Title: Arabidopsis thaliana At5g09890 – non-specific serine/threonine protein kinase

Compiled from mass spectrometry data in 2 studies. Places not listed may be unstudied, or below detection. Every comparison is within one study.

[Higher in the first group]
whole seedlings of Arabidopsis thaliana Col-0 grown 3 days in the dark; 24 h white light vs 0 h (etiolated): 9.5× (n=3)
whole seedlings of Arabidopsis thaliana Col-0 grown 3 days in the dark; 72 h white light vs 0 h (etiolated): 19× (n=3)
whole seedlings of Arabidopsis thaliana Col-0 grown 3 days in the dark; 96 h white light vs 0 h (etiolated): 17× (n=3)

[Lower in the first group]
Arabidopsis thaliana Col-0 plants; carbon starvation vs control with carbon: 1.5× (n=4)
Arabidopsis thaliana plants; carbon starvation vs control with carbon, in atg7 knockout: 1.9× (n=4)
Arabidopsis thaliana plants; carbon starvation vs control with carbon, in atg8 nine-gene mutant: 3.4× (n=4)